# 3-Hydroxypropanoic acid

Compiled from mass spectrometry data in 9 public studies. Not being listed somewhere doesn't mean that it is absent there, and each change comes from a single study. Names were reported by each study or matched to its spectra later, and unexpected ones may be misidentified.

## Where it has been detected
* urine (Homo sapiens)	2 studies
* fruit (Eriobotrya japonica)	1 study
* blood plasma (Homo sapiens)	1 study
* blood serum (Homo sapiens)	1 study
* intestinal lumen (Homo sapiens)	1 study
* stool (Homo sapiens)	1 study
* multiple myeloma cells (Homo sapiens)	1 study
* microglia (Mus musculus)	1 study
* T cells (Mus musculus)	1 study
* fruit (Phoenix dactylifera)	1 study